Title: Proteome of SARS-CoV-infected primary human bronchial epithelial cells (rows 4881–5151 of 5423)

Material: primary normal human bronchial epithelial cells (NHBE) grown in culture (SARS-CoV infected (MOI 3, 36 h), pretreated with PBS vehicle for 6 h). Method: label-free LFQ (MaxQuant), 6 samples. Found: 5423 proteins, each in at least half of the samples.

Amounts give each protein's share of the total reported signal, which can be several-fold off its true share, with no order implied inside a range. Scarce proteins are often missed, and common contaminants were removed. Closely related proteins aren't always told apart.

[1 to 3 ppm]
symbol,protein_id,description
ACAD11,Q709F0,Acyl-CoA dehydrogenase family member 11
ACP3,P15309,Prostatic acid phosphatase
ADAP1,O75689,Arf-GAP with dual PH domain-containing protein 1
ADGRE5,P48960,Adhesion G protein-coupled receptor E5
AHDC1,Q5TGY3,Transcription factor Gibbin
ALG3,Q92685,"Dol-P-Man:Man(5)GlcNAc(2)-PP-Dol alpha-1,3-mannosyltransferase"
AMDHD2,Q9Y303,N-acetylglucosamine-6-phosphate deacetylase
ASB6,Q9NWX5,Ankyrin repeat and SOCS box protein 6
ATF7IP,Q6VMQ6,Activating transcription factor 7-interacting protein 1
ATN1,P54259,Atrophin-1
ATP11C,Q8NB49,Phospholipid-transporting ATPase IG
ATP8B1,O43520,Phospholipid-transporting ATPase IC
ATXN1,P54253,Ataxin-1
AVEN,Q9NQS1,Cell death regulator Aven
B3GNT2,Q9NY97,"N-acetyllactosaminide beta-1,3-N-acetylglucosaminyltransferase 2"
B3GNT3,Q9Y2A9,"N-acetyllactosaminide beta-1,3-N-acetylglucosaminyltransferase 3"
BACH1,O14867,Transcription regulator protein BACH1
BAG4,O95429,BAG family molecular chaperone regulator 4
BCL7A/BCL7B,Q4VC05,B-cell CLL/lymphoma 7 protein family member A
BDH1,Q02338,"D-beta-hydroxybutyrate dehydrogenase, mitochondrial"
BDH2,Q9BUT1,Dehydrogenase/reductase SDR family member 6
BICDL2,A1A5D9,BICD family-like cargo adapter 2
BIRC2,Q13490,Baculoviral IAP repeat-containing protein 2
BOD1L1,Q8NFC6,Biorientation of chromosomes in cell division protein 1-like 1
BORCS8,Q96FH0,BLOC-1-related complex subunit 8
BTBD9,Q96Q07,BTB/POZ domain-containing protein 9
C17orf75,Q9HAS0,Protein Njmu-R1
C1GALT1C1,Q96EU7,C1GALT1-specific chaperone 1
C2orf76,Q3KRA6,UPF0538 protein C2orf76
C4A/C4B,P0C0L4,Complement C4-A
C9orf78,Q9NZ63,Splicing factor C9orf78
CACUL1,Q86Y37,CDK2-associated and cullin domain-containing protein 1
CALB1,P05937,Calbindin
CAMK1D,Q8IU85,Calcium/calmodulin-dependent protein kinase type 1D
CAMLG,P49069,Guided entry of tail-anchored proteins factor CAMLG
CASKIN2,Q8WXE0,Caskin-2
CCDC40,Q4G0X9,Coiled-coil domain-containing protein 40
CCDC88A,Q3V6T2,Girdin
CCDC91,Q7Z6B0,Coiled-coil domain-containing protein 91
CCDC97,Q96F63,Coiled-coil domain-containing protein 97
CCND1,P24385,G1/S-specific cyclin-D1
CCNT2,O60583,Cyclin-T2
CD99L2,Q8TCZ2,CD99 antigen-like protein 2
CDC40,O60508,Pre-mRNA-processing factor 17
CDC42SE1,Q9NRR8,CDC42 small effector protein 1
CDK7,P50613,Cyclin-dependent kinase 7
CDKN1A,P38936,Cyclin-dependent kinase inhibitor 1
CHCHD2/CHCHD2P9,Q9Y6H1,Coiled-coil-helix-coiled-coil-helix domain-containing protein 2
CHM,P24386,Rab proteins geranylgeranyltransferase component A 1
CIB1,Q99828,Calcium and integrin-binding protein 1
CLMN,Q96JQ2,Calmin
CLN3,Q13286,Battenin
CMTR1,Q8N1G2,Cap-specific mRNA (nucleoside-2'-O-)-methyltransferase 1
CNPY4,Q8N129,Protein canopy homolog 4
COX15,Q7KZN9,Heme A synthase COX15
CPSF4,O95639,Cleavage and polyadenylation specificity factor subunit 4
CRCP,O75575,DNA-directed RNA polymerase III subunit RPC9
CREB1,P16220,Cyclic AMP-responsive element-binding protein 1
CSNK1G2,P78368,Casein kinase I isoform gamma-2
CUL7,Q14999,Cullin-7
CUSTOS,Q96C57,Protein CUSTOS
DAB2,P98082,Disabled homolog 2
DDX50,Q9BQ39,ATP-dependent RNA helicase DDX50
DENND6A,Q8IWF6,Protein DENND6A
DHRS11,Q6UWP2,Dehydrogenase/reductase SDR family member 11
DIMT1,Q9UNQ2,Dimethyladenosine transferase
DMAC2,Q9NW81,Distal membrane-arm assembly complex protein 2
DMXL1,Q9Y485,DmX-like protein 1
DNAJB4,Q9UDY4,DnaJ homolog subfamily B member 4
DNAJC16,Q9Y2G8,DnaJ homolog subfamily C member 16
DRAM2,Q6UX65,DNA damage-regulated autophagy modulator protein 2
DSE,Q9UL01,Dermatan-sulfate epimerase
DUSP11,O75319,RNA/RNP complex-1-interacting phosphatase
EFCAB14,O75071,EF-hand calcium-binding domain-containing protein 14
ELF1,P32519,ETS-related transcription factor Elf-1
ELOA,Q14241,Elongin-A
ENTPD5,O75356,Nucleoside diphosphate phosphatase ENTPD5
EPHB3,P54753,Ephrin type-B receptor 3
ERCC1,P07992,DNA excision repair protein ERCC-1
ERCC3,P19447,General transcription and DNA repair factor IIH helicase/translocase subunit XPB
ERCC5,P28715,DNA excision repair protein ERCC-5
ERCC6L,Q2NKX8,DNA excision repair protein ERCC-6-like
EVI5L,Q96CN4,EVI5-like protein
FAIM,Q9NVQ4,Fas apoptotic inhibitory molecule 1
FAM120B,Q96EK7,Constitutive coactivator of peroxisome proliferator-activated receptor gamma
FAM177A1,Q8N128,Protein FAM177A1
FAM89B,Q8N5H3,Leucine repeat adapter protein 25
FAS,P25445,Tumor necrosis factor receptor superfamily member 6
FBXO6,Q9NRD1,F-box only protein 6
FBXW9,Q5XUX1,F-box/WD repeat-containing protein 9
FEZ2,Q9UHY8,Fasciculation and elongation protein zeta-2
FNBP1,Q96RU3,Formin-binding protein 1
FOXJ3,Q9UPW0,Forkhead box protein J3
FOXK2,Q01167,Forkhead box protein K2
FRG1,Q14331,Protein FRG1
FRK,P42685,Tyrosine-protein kinase FRK
GAMT,Q14353,Guanidinoacetate N-methyltransferase
GFER,P55789,FAD-linked sulfhydryl oxidase ALR
GLIPR1,P48060,Glioma pathogenesis-related protein 1
GOLPH3L,Q9H4A5,Golgi phosphoprotein 3-like
GPR180,Q86V85,Integral membrane protein GPR180
GPR89A/GPR89B,B7ZAQ6,Golgi pH regulator A
GPS2,Q13227,G protein pathway suppressor 2
GRAMD1A,Q96CP6,Protein Aster-A
GRPEL2,Q8TAA5,"GrpE protein homolog 2, mitochondrial"
GTF2B,Q00403,Transcription initiation factor IIB
GTF3C2,Q8WUA4,General transcription factor 3C polypeptide 2
GTF3C4,Q9UKN8,General transcription factor 3C polypeptide 4
HEATR5A,Q86XA9,HEAT repeat-containing protein 5A
HERPUD2,Q9BSE4,Homocysteine-responsive endoplasmic reticulum-resident ubiquitin-like domain member 2 protein
HLA-E,P13747,"HLA class I histocompatibility antigen, alpha chain E"
HSCB,Q8IWL3,Iron-sulfur cluster co-chaperone protein HscB
HSPA13,P48723,Heat shock 70 kDa protein 13
INIP,Q9NRY2,SOSS complex subunit C
INSR,P06213,Insulin receptor
IRF2BP1,Q8IU81,Interferon regulatory factor 2-binding protein 1
ISOC1,Q96CN7,Isochorismatase domain-containing protein 1
KAT8,Q9H7Z6,Histone acetyltransferase KAT8
KDM5C/KDM5D,P41229,Lysine-specific demethylase 5C
KIAA1143,Q96AT1,Uncharacterized protein KIAA1143
KIRREL1,Q96J84,Kin of IRRE-like protein 1
KLF16,Q9BXK1,Krueppel-like factor 16
KLHL11,Q9NVR0,Kelch-like protein 11
L1CAM,P32004,Neural cell adhesion molecule L1
LENG9,Q96B70,Leukocyte receptor cluster member 9
LOXL2,Q9Y4K0,Lysyl oxidase homolog 2
LZTS2,Q9BRK4,Leucine zipper putative tumor suppressor 2
MAGED1,Q9Y5V3,Melanoma-associated antigen D1
MARVELD2,Q8N4S9,MARVEL domain-containing protein 2
MAX,P61244,Protein max
MCAT,Q8IVS2,"Malonyl-CoA-acyl carrier protein transacylase, mitochondrial"
MCL1,Q07820,Induced myeloid leukemia cell differentiation protein Mcl-1
MCUB,Q9NWR8,"Calcium uniporter regulatory subunit MCUb, mitochondrial"
MED28,Q9H204,Mediator of RNA polymerase II transcription subunit 28
MED29,Q9NX70,Mediator of RNA polymerase II transcription subunit 29
Mgu,P10746,Uroporphyrinogen-III synthase
MICA,Q29983,MHC class I polypeptide-related sequence A
MOCS3,O95396,Adenylyltransferase and sulfurtransferase MOCS3
MON1B,Q7L1V2,Vacuolar fusion protein MON1 homolog B
MPHOSPH6,Q99547,M-phase phosphoprotein 6
MRPL52,Q86TS9,Large ribosomal subunit protein mL52
MSLN,Q13421,Mesothelin
MTMR2,Q13614,"Phosphatidylinositol-3,5-bisphosphate 3-phosphatase MTMR2"
MTX3,Q5HYI7,Metaxin-3
NBN,O60934,Nibrin
NDFIP2,Q9NV92,NEDD4 family-interacting protein 2
NECAP1,Q8NC96,Adaptin ear-binding coat-associated protein 1
NHS,Q6T4R5,Actin remodeling regulator NHS
NME4,O00746,"Nucleoside diphosphate kinase, mitochondrial"
NOL11,Q9H8H0,Nucleolar protein 11
NRP2,O60462,Neuropilin-2
NTAQ1,Q96HA8,Protein N-terminal glutamine amidohydrolase
NTN4,Q9HB63,Netrin-4
NUB1,Q9Y5A7,NEDD8 ultimate buster 1
NUDT1,P36639,Oxidized purine nucleoside triphosphate hydrolase
OGFOD1,Q8N543,Prolyl 3-hydroxylase OGFOD1
ORC4,O43929,Origin recognition complex subunit 4
ORMDL1,Q9P0S3,ORM1-like protein 1
PAK1IP1,Q9NWT1,p21-activated protein kinase-interacting protein 1
PARS2,Q7L3T8,"Probable proline--tRNA ligase, mitochondrial"
PCF11,O94913,Pre-mRNA cleavage complex 2 protein Pcf11
PCSK9,Q8NBP7,Proprotein convertase subtilisin/kexin type 9
PCYOX1L,Q8NBM8,Prenylcysteine oxidase 1-like
PDZK1IP1,Q13113,PDZK1-interacting protein 1
PEAR1,Q5VY43,Platelet endothelial aggregation receptor 1
PEX5,P50542,Peroxisomal targeting signal 1 receptor
PGPEP1,Q9NXJ5,Pyroglutamyl-peptidase 1
PHF14,O94880,PHD finger protein 14
PHKG2,P15735,"Phosphorylase b kinase gamma catalytic chain, liver/testis isoform"
PIK3CA,P42336,"Phosphatidylinositol 4,5-bisphosphate 3-kinase catalytic subunit alpha isoform"
PIK3CB,P42338,"Phosphatidylinositol 4,5-bisphosphate 3-kinase catalytic subunit beta isoform"
PITPNC1,Q9UKF7,Cytoplasmic phosphatidylinositol transfer protein 1
POGZ,Q7Z3K3,Pogo transposable element with ZNF domain
POLR1B,Q9H9Y6,DNA-directed RNA polymerase I subunit RPA2
POLR1E,Q9GZS1,DNA-directed RNA polymerase I subunit RPA49
POLR2G,P62487,DNA-directed RNA polymerase II subunit RPB7
POLR2I,P36954,DNA-directed RNA polymerase II subunit RPB9
POLR3E,Q9NVU0,DNA-directed RNA polymerase III subunit RPC5
POMP,Q9Y244,Proteasome maturation protein
POU2F1,P14859,"POU domain, class 2, transcription factor 1"
PPAN,Q9NQ55,Suppressor of SWI4 1 homolog
PPCDC,Q96CD2,Phosphopantothenoylcysteine decarboxylase
PRODH,O43272,"Proline dehydrogenase 1, mitochondrial"
PRPF38B,Q5VTL8,Pre-mRNA-splicing factor 38B
PSMG4,Q5JS54,Proteasome assembly chaperone 4
PTPRA,P18433,Receptor-type tyrosine-protein phosphatase alpha
QPRT,Q15274,Nicotinate-nucleotide pyrophosphorylase [carboxylating]
RAB7B,Q96AH8,Ras-related protein Rab-7b
RANGRF,Q9HD47,Ran guanine nucleotide release factor
RAP1A,P62834,Ras-related protein Rap-1A
RAPGEF6,Q8TEU7,Rap guanine nucleotide exchange factor 6
RARS2,Q5T160,"Probable arginine--tRNA ligase, mitochondrial"
RBCK1,Q9BYM8,RanBP-type and C3HC4-type zinc finger-containing protein 1
RBM19,Q9Y4C8,Probable RNA-binding protein 19
RBX1,P62877,E3 ubiquitin-protein ligase RBX1
RFC2,P35250,Replication factor C subunit 2
RGS20,O76081,Regulator of G-protein signaling 20
RINT1,Q6NUQ1,RAD50-interacting protein 1
RNF10,Q8N5U6,E3 ubiquitin-protein ligase RNF10
RNF11,Q9Y3C5,RING finger protein 11
RNF170,Q96K19,E3 ubiquitin-protein ligase RNF170
RNF2,Q99496,E3 ubiquitin-protein ligase RING2
RNF216,Q9NWF9,E3 ubiquitin-protein ligase RNF216
RPF1,Q9H9Y2,Ribosome production factor 1
SAP130,Q9H0E3,Histone deacetylase complex subunit SAP130
SERINC3,Q13530,Serine incorporator 3
SESN2,P58004,Sestrin-2
SESTD1,Q86VW0,SEC14 domain and spectrin repeat-containing protein 1
SFXN4,Q6P4A7,Sideroflexin-4
SH3BP2,P78314,SH3 domain-binding protein 2
SH3RF1,Q7Z6J0,E3 ubiquitin-protein ligase SH3RF1
SHB,Q15464,SH2 domain-containing adapter protein B
SLC12A9,Q9BXP2,Solute carrier family 12 member 9
SLC2A8,Q9NY64,"Solute carrier family 2, facilitated glucose transporter member 8"
SLC38A9,Q8NBW4,Neutral amino acid transporter 9
SLC39A14,Q15043,Metal cation symporter ZIP14
SLC9A6,Q92581,Sodium/hydrogen exchanger 6
SMARCA2,P51531,SWI/SNF-related matrix-associated actin-dependent regulator of chromatin subfamily A member 2
SMARCAD1,Q9H4L7,SWI/SNF-related matrix-associated actin-dependent regulator of chromatin subfamily A containing DEAD/H box 1
SMARCAL1,Q9NZC9,SWI/SNF-related matrix-associated actin-dependent regulator of chromatin subfamily A-like protein 1
SMCR8,Q8TEV9,Guanine nucleotide exchange protein SMCR8
SNIP1,Q8TAD8,Smad nuclear-interacting protein 1
SNX24,Q9Y343,Sorting nexin-24
SSH2,Q76I76,Protein phosphatase Slingshot homolog 2
ST6GALNAC2,Q9UJ37,"Alpha-N-acetylgalactosaminide alpha-2,6-sialyltransferase 2"
STRADA,Q7RTN6,STE20-related kinase adapter protein alpha
SUGP1,Q8IWZ8,SURP and G-patch domain-containing protein 1
SULT1A4/SULT1A3,P0DMN0,Sulfotransferase 1A4
SURF1,Q15526,Surfeit locus protein 1
SYK,P43405,Tyrosine-protein kinase SYK
TBC1D13,Q9NVG8,TBC1 domain family member 13
TBC1D8B,Q0IIM8,TBC1 domain family member 8B
TBCEL,Q5QJ74,Tubulin-specific chaperone cofactor E-like protein
TEX2,Q8IWB9,Testis-expressed protein 2
TFDP1,Q14186,Transcription factor Dp-1
THSD4,Q6ZMP0,Thrombospondin type-1 domain-containing protein 4
TM7SF3,Q9NS93,Transmembrane 7 superfamily member 3
TNFRSF10A,O00220,Tumor necrosis factor receptor superfamily member 10A
TOE1,Q96GM8,Target of EGR1 protein 1
TOGARAM1,Q9Y4F4,TOG array regulator of axonemal microtubules protein 1
TOR3A,Q9H497,Torsin-3A
TPRKB,Q9Y3C4,EKC/KEOPS complex subunit TPRKB
TRIM11/TRIM68,Q96F44,E3 ubiquitin-protein ligase TRIM11
TRMT2A,Q8IZ69,tRNA (uracil-5-)-methyltransferase homolog A
TRUB1,Q8WWH5,Pseudouridylate synthase TRUB1
TTC17,Q96AE7,Tetratricopeptide repeat protein 17
TTF2,Q9UNY4,Transcription termination factor 2
TTL,Q8NG68,Tubulin--tyrosine ligase
TUSC1,Q2TAM9,Tumor suppressor candidate gene 1 protein
TUSC3,Q13454,Dolichyl-diphosphooligosaccharide--protein glycosyltransferase subunit TUSC3
UCKL1,Q9NWZ5,Uridine-cytidine kinase-like 1
UNG,P13051,Uracil-DNA glycosylase
UPK1B,O75841,Uroplakin-1b
URB1,O60287,Nucleolar pre-ribosomal-associated protein 1
USP22,Q9UPT9,Ubiquitin carboxyl-terminal hydrolase 22
USP30,Q70CQ3,Ubiquitin carboxyl-terminal hydrolase 30
UTP25,Q68CQ4,U3 small nucleolar RNA-associated protein 25 homolog
VAMP2,P63027,Vesicle-associated membrane protein 2
VAMP7,P51809,Vesicle-associated membrane protein 7
VARS2,Q5ST30,"Valine--tRNA ligase, mitochondrial"
VLDLR,P98155,Very low-density lipoprotein receptor
VMA21,Q3ZAQ7,Vacuolar ATPase assembly integral membrane protein VMA21
VPS8,Q8N3P4,Vacuolar protein sorting-associated protein 8 homolog
WDFY2,Q96P53,WD repeat and FYVE domain-containing protein 2
WDR45,Q9Y484,WD repeat domain phosphoinositide-interacting protein 4
ZFYVE26,Q68DK2,Zinc finger FYVE domain-containing protein 26
ZMIZ2/ZMIZ1,Q8NF64,Zinc finger MIZ domain-containing protein 2
ZNF281,Q9Y2X9,Zinc finger protein 281
ZNF384,Q8TF68,Zinc finger protein 384
ZNF787,Q6DD87,Zinc finger protein 787
ZYG11B,Q9C0D3,Protein zyg-11 homolog B